## EIF1AY, Eukaryotic translation initiation factor 1A, Y-chromosomal in Homo sapiens

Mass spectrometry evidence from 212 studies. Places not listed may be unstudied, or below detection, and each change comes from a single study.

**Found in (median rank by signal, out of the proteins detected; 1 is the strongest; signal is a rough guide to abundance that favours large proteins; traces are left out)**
SEM cells — #340 of 8100 (1 study)
mobilized peripheral blood CD34+ cells — #500 of 8300 (1 study)
trophectoderm-like cells — #520 of 8600 (1 study)
aortic smooth muscle cells — #420 of 5300 (1 study)
leukemic stem/progenitor cells — #560 of 7800 (1 study)
bone marrow reticulocytes — #320 of 1700 (1 study)
SD-1 cells — #650 of 5700 (1 study)
CD8+ CAR-T cells — #700 of 6400 (1 study)
HD-MB03 cells — #580 of 4300 (2 studies, 440 to 720)
hESC-derived organoids — #750 of 7200 (1 study)
HEL92.1.7 cells — #680 of 5800 (1 study)
OMM2.5 cells — #520 of 3400 (1 study)
RS4;11 cells — #710 of 5800 (1 study)
DLD-1 cells — #820 of 7800 (4 studies, 510 to 870)
iPSC-derived midbrain progenitor cells — #780 of 6700 (1 study)
SET-2 cells — #750 of 5900 (1 study)
iPSC-derived cardioids — #690 of 4600 (1 study)
anterior lens capsule — #760 of 5500 (1 study)
induced pluripotent stem cells — #940 of 7700 (6 studies, 420 to 5400)
UT-7 cells — #830 of 5900 (1 study)
MOLT-16 cells — #630 of 3400 (1 study)
KG-1a cells — #850 of 6000 (1 study)
CD8+ T cells — #490 of 2000 (2 studies, 260 to 720)
CD4+ T cells — #810 of 5300 (2 studies, 610 to 1000)
GAMG cells — #910 of 6600 (1 study)
naive T cells — #860 of 5400 (1 study)
MOLT-4 cells — #840 of 5000 (1 study)
MM6 cells — #920 of 5900 (1 study)
ME-1 cells — #940 of 5800 (1 study)
iPSC-derived astrocytes (Homo sapiens with JC polyomavirus) — #1100 of 7600 (1 study)
NB4 cells — #990 of 6000 (1 study)
pancreatic neuroendocrine neoplasm — #1100 of 7000 (1 study)
reticulocytes — #440 of 1200 (1 study)
OCI-AML2 cells — #1000 of 6100 (1 study)
HPB-ALL cells — #750 of 3200 (1 study)
Mono-Mac-6 cells — #1000 of 6000 (1 study)
CCRF-CEM cells — #810 of 3600 (1 study)
KARPAS-45 cells — #800 of 3400 (1 study)
Ewing sarcoma xenograft tumors (Homo sapiens with Mus musculus) — #1000 of 5600 (1 study)
RPE1 cells — #820 of 3500 (2 studies, 410 to 1200)
ALL-SIL cells — #810 of 3300 (1 study)
differentiated neural progenitor cells — #1100 of 5900 (1 study)
HSB-2 cells — #820 of 3300 (1 study)
BT-474 cells — #1200 of 7300 (2 studies, 1100 to 1300)
EOL-1 cells — #1100 of 5900 (1 study)
PLB-985 cells — #1100 of 5900 (1 study)
P12-ICHIKAWA cells — #840 of 3300 (1 study)
Jurkat cells — #1200 of 6500 (9 studies, middle half 910 to 1600)
THP-1 macrophages — #1000 of 4800 (5 studies, 900 to 2600)
MV4-11 cells — #1300 of 7700 (2 studies, 1200 to 1400)
KG-1 cells — #1100 of 6000 (1 study)
OCI-AML5 cells — #1200 of 5900 (1 study)
HPNE cells — #1100 of 4900 (1 study)
PEER cells — #880 of 3400 (1 study)
cardiac organoids — #1100 of 5000 (2 studies, 820 to 1300)
THP-1 cells (Homo sapiens with Semliki Forest virus) — #1100 of 4900 (1 study)
Hs 578T cells — #1100 of 5500 (1 study)
SKM-1 cells — #1200 of 6000 (1 study)
OCI-AML3 cells — #1200 of 6000 (1 study)
glioblastoma cells — #1300 of 6700 (2 studies, 1000 to 1500)
iPSC-derived cardiomyocytes — #1300 of 6500 (3 studies, 740 to 2100)
VCaP cells — #1400 of 7100 (1 study)
SK-N-BE(2) cells (Homo sapiens with Human alphaherpesvirus 3) — #1300 of 5600 (1 study)
SIG-M5 cells — #1300 of 5800 (1 study)
WaGa cells (Homo sapiens with Merkel cell polyomavirus) — #1100 of 4000 (1 study)
OCI cells — #880 of 2600 (1 study)
LOUCY cells — #1000 of 3600 (1 study)
LS1034 cells — #1500 of 7900 (1 study)
PL-21 cells — #1300 of 5700 (1 study)
SK-N-BE(2) cells — #1300 of 5600 (1 study)
UM-UC-3 cells — #970 of 3100 (1 study)
memory T cells — #1300 of 5500 (1 study)
Kasumi-1 cells — #1300 of 5900 (1 study)
SUP-T1 cells — #980 of 3100 (1 study)
HPAF-II cells — #1200 of 4900 (1 study)
brain — #1400 of 5700 (2 studies, 580 to 2100)
DKFZ-BT40 cells — #1400 of 5600 (1 study)
head and neck squamous cell carcinoma tumor — #1700 of 9200 (1 study)
MOLM-13 cells — #1600 of 7600 (2 studies, 1200 to 2000)
Merkel cell carcinoma xenograft tumor (Homo sapiens with Mus musculus) — #1900 of 11000 (1 study)
induced neurons — #1700 of 8700 (2 studies, 1300 to 2200)
medulloblastoma — #1600 of 7200 (1 study)
RERF-LC-KJ cells — #1100 of 3300 (1 study)
AML cells — #1400 of 5200 (2 studies, 1200 to 1500)
red blood cells — #560 of 840 (2 studies, 480 to 630)
T cells — #1200 of 4100 (2 studies, 750 to 1700)
saliva — #670 of 1200 (1 study)
myocardium — #1500 of 6000 (1 study)
bronchoalveolar lavage fluid — #1300 of 4600 (1 study)
RT-112 cells — #1000 of 2600 (1 study)
MKL-1 cells (Homo sapiens with Merkel cell polyomavirus) — #1200 of 3900 (1 study)
Capan-2 cells — #1400 of 4900 (1 study)
liver microtissues — #730 of 1300 (1 study)
C-33 A cells — #750 of 1400 (1 study)
BJ-5ta cells — #1600 of 6400 (1 study)
pancreatic β-like cell spheroids — #990 of 2400 (1 study)
ARPE-19 cells — #1900 of 8300 (1 study)
kidney tubular epithelial cells — #2000 of 9200 (1 study)
ML-2 cells — #1600 of 5800 (1 study)
LNCaP cells — #1500 of 5100 (4 studies, 1000 to 2600)
skeletal muscle — #1400 of 4700 (3 studies, 1100 to 2300)
tumor interstitial fluid — #1000 of 2200 (1 study)
HepG2 cells — #1900 of 7700 (11 studies, middle half 1500 to 2900)
monocyte-derived macrophages — #1700 of 5700 (3 studies, 1600 to 2900)
bone marrow mesenchymal stem cells — #1400 of 4000 (1 study)
Caki-1 cells — #1100 of 2200 (1 study)
myospheres — #1100 of 2500 (1 study)
A549 cells — #1900 of 7200 (13 studies, middle half 1300 to 2900)
SiHa cells — #860 of 1400 (1 study)
brain microvascular endothelial cells — #1900 of 6500 (2 studies, 1200 to 2500)
ovary — #1400 of 3600 (2 studies)
macrophages — #1400 of 3900 (1 study)
thoracic aorta — #1900 of 6800 (1 study)
neural stem cells — #2200 of 8400 (2 studies, 2000 to 2400)
honeycomb cyst airway — #1400 of 3500 (1 study)
induced regulatory T cells — #1400 of 3500 (1 study)
activated CD4+ T cells — #1400 of 3400 (1 study)
blood platelets — #1400 of 3700 (2 studies, 1300 to 1600)
MAST109 cells — #2300 of 8700 (1 study)
ABC-1 cells — #1400 of 3300 (1 study)
femoral artery — #1500 of 3600 (1 study)
spleen — #1400 of 3200 (1 study)
THP-1 cells — #1900 of 6000 (7 studies, 1100 to 4600)
breast tumor — #1900 of 5700 (2 studies, 830 to 2900)
colorectal adenoma — #1800 of 5200 (2 studies, 1600 to 2100)
KCNR cells — #2400 of 8700 (1 study)
olfactory bulb — #1500 of 3300 (1 study)
fibroblastic foci — #1400 of 2700 (1 study)
skeletal muscle fibers — #1200 of 2000 (2 studies, 720 to 1600)
A549-hACE2 cells (Homo sapiens with Severe acute respiratory syndrome coronavirus 2) — #2200 of 6700 (1 study)
proximal tubular epithelial cells — #2100 of 6400 (1 study)
semen — #1100 of 1800 (1 study)
Mast97 cells — #2500 of 8700 (1 study)
DKFZ-BT66 cells — #2100 of 5700 (1 study)
lymphoma cell lines — #2600 of 9100 (1 study)
A549-hACE2 cells — #2300 of 6700 (1 study)
small airway — #1400 of 2600 (1 study)
hippocampus — #1800 of 4100 (1 study)
N/TERT-1 keratinocytes — #2400 of 6900 (1 study)
mesangial cells — #2400 of 6800 (1 study)
placenta — #1500 of 2500 (1 study)
dermal microvascular endothelial cells — #2400 of 6500 (1 study)
VM-Cub-1 cells — #1400 of 2400 (1 study)
LN-229 cells — #1600 of 2900 (1 study)
lymphoblastoid cells — #1500 of 2700 (1 study)
RPMI-8226 cells — #2400 of 6200 (2 studies, 1600 to 3200)
right atrium — #2200 of 5200 (1 study)
bile duct — #2100 of 4600 (1 study)
exocrine pancreas parenchyma — #1500 of 2500 (1 study)
craniopharyngioma — #2300 of 5300 (1 study)
right atrial appendage — #2000 of 3900 (1 study)
liver — #2200 of 4700 (5 studies, 1200 to 2500)
acute myeloid leukemia cells — #2100 of 4300 (1 study)
left atrial appendage — #1500 of 2200 (1 study)
infrarenal aorta — #1600 of 2300 (1 study)
melanoma — #2600 of 6100 (2 studies, 1200 to 4000)
blood neutrophils — #1900 of 3300 (2 studies)
bone marrow plasma cells — #2100 of 3900 (1 study)
hTERT-BJ-5ta fibroblasts — #1600 of 2300 (1 study)
myotubes — #2300 of 4800 (1 study)
urothelial tumor cells — #2000 of 3700 (1 study)
heart — #2000 of 3500 (2 studies, 1800 to 2200)
cortical organoids — #2200 of 4100 (2 studies, 2000 to 2300)
interventricular septum — #2500 of 5400 (1 study)
urothelial tumoroids — #2300 of 3800 (1 study)
coronary artery smooth muscle cells — #2200 of 3400 (1 study)
white matter — #2300 of 3600 (1 study)
HT-1080 cells — #3400 of 8200 (1 study)
iPSC-derived neurons — #3500 of 7600 (2 studies, 2800 to 4100)
sperm — #2900 of 5300 (2 studies, 1400 to 4400)
monocyte-derived mature dendritic cells — #2600 of 3900 (1 study)
Burkitt lymphoma tumor — #3000 of 4900 (1 study)
monocyte-derived mature dendritic cells (Homo sapiens with Human alphaherpesvirus 1) — #2700 of 3900 (1 study)
OCI-Ly1 cells — #3900 of 7900 (1 study)
pancreatic stroma — #3300 of 5300 (1 study)
articular chondrocytes — #3800 of 7200 (1 study)
iPSC-derived macrophages — #4500 of 9100 (1 study)
temporal cortex — #3700 of 5300 (1 study)
synovial membrane — #4400 of 7000 (1 study)
prostate cancer cells — #5400 of 9600 (1 study)
embryoid bodies — #5500 of 9500 (1 study)
CD34+ hematopoietic stem/progenitor cells — #4800 of 7000 (1 study)
placenta barrier model — #4800 of 7000 (1 study)

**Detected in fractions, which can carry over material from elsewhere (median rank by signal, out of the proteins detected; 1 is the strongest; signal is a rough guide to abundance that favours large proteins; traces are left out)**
K562 cells, lysosomes — #300 of 3700 (1 study)
LS1034 cells, culture medium — #410 of 5700 (1 study)
HEK293T cells, microsomes — #620 of 6400 (1 study)
K562 cells, lysosomal insoluble fraction — #690 of 3600 (1 study)
Jurkat cells, extracellular vesicles — #880 of 4600 (1 study)
HD-MB03 cells, nucleus — #640 of 2200 (1 study)
engineered vascular tissue, ECM-enriched extract (guanidine) — #1400 of 7800 (1 study)
NGP cells, plasma membrane — #1200 of 5500 (1 study)

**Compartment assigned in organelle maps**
proteasome — iPSC-CMs, A549 cells
cytosol, including cytoskeleton — NCI-H322 cells
ribosome — SGBS adipocytes

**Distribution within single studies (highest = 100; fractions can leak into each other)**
HEL92.1.7 cells 100, SD-1 cells 98, RS4;11 cells 89, SET-2 cells 88, down to ML-2 cells 30
MOLT-3 cells 100, HPB-ALL cells 95, COG-LL-332h cells 94, MOLT-4 cells 91, down to MOLT-16 cells 9
CAL-33 cells 100, HEK293T cells 98, Jurkat cells 56, SK-N-AS cells 40
SNU-182 cells 100, HepG2 cells 61, HuH-6 cells 50, HuH-1 cells 47, down to PH5CH hepatocytes 4
SNU-182 cells 100, HepG2 cells 61, Huh-6 cells 50, HuH-1 cells 47, down to PH5CH cells 4
fractions of HEK293T cells: whole 100, microsomes 99, REEP5-positive ER membrane vesicles 26
fractions of MDA-MB-231 cells: large extracellular vesicles 100, blebbisomes 30, motile vesicles 21, small extracellular vesicles 18

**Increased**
IGF1 supplementation vs none, day 5 of differentiation — primary human myotubes differentiated in culture from skeletal muscle myoblasts in serum-free medium — 1.5× (n=4)
day 10 vs day 1 of differentiation, with IGF1 — primary human myotubes differentiated in culture from skeletal muscle myoblasts in serum-free medium — 1.7× (n=4)
10 µM TBBPA vs DMSO (8 days) — in vitro differentiated human SGBS adipocytes — 1.5× (n=4)

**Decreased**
Ngn2-induced neurons (18 days) vs hiPSCs — human hiPSC-derived Ngn2-induced neurons vs human hiPSCs — 4.1× (n=2)
differentiation time point 10 vs time point 1 — human iPSC-derived NGN2-induced glutamatergic neurons — 2.6× (n=2)
day 14 of neuronal induction vs undifferentiated iPSCs — human iPSC-derived cells carrying doxycycline-inducible NGN2, cultured feeder-free — 1.7× (n=3)
day 60 vs day 5 of maturation, cTnC D65A mutant — human iPSC-derived cardiomyocytes — 1.9× (n=3)
HSV-1 (MOI 1, 5 days) vs mock infection — human iPSC-derived (KOLF2.1J) neurons differentiated for 21 days — 1.5× (n=3)
day 11 of differentiation vs day 0 iPSCs — human Ff-I01 iPSCs differentiated into hepatocyte-like cells in 2D culture — 1.3× (n=3)
day 13 of differentiation vs day 0 iPSCs — human Ff-I01 iPSCs differentiated into hepatocyte-like cells in 2D culture — 1.6× (n=3)
day 17 of differentiation vs day 0 iPSCs — human Ff-I01 iPSCs differentiated into hepatocyte-like cells in 2D culture — 1.9× (n=2)
day 21 of differentiation vs day 0 iPSCs — human Ff-I01 iPSCs differentiated into hepatocyte-like cells in 2D culture — 1.5× (n=3)
ATP6V1E1 knockdown vs non-targeting control — lysosomes isolated by Lyso-IP from human K562 CRISPRi cells (total lysosomal extract) — 1.4× (n=3)
day 3 vs day 0 of neuronal induction, 2D culture — human ReNcell neural stem cells differentiated into neurons — 1.4× (n=2)
day 8 vs day 0 of neuronal induction, 2D culture — human ReNcell neural stem cells differentiated into neurons — 1.5× (n=2)
day 18 vs day 0 of neuronal induction, 2D culture — human ReNcell neural stem cells differentiated into neurons — 1.6× (n=2)
day 3 vs day 0 of neuronal induction, 3D culture — human ReNcell neural stem cells differentiated into neurons — 1.3× (n=2); this study has 2 more such comparisons
women vs men — synovial membrane tissue from postmenopausal subjects with knee osteoarthritis — 9.3× (n=9)
TBXT-inhibiting DARPin D4 vs control DARPin E3_5, both with non-targeting sgRNA — human UM-Chor1 chordoma cells expressing Cas9 — 2.2× (n=3)
TBXT-inhibiting DARPin D4 vs control DARPin E3_5, both with IGFBP3 knockout — human UM-Chor1 chordoma cells expressing Cas9 — 3.6× (n=3)

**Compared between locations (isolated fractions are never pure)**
membrane/organelle fraction vs cytosol, resting cells — Homo sapiens CD4+ T cells — 1.9× lower (n=3)
fibroblastic foci vs IPF alveoli — laser-capture microdissected formalin-fixed lung tissue from humans — 3.5× higher (n=12)
HepG2 cells vs PH5CH hepatocytes — Homo sapiens — 14× higher (n=3)
MCF-7 vs HEK293 cells — Homo sapiens — 2.8× lower (n=3)
ductal organoids vs exocrine tissue — Homo sapiens — 3.7× lower (n=2)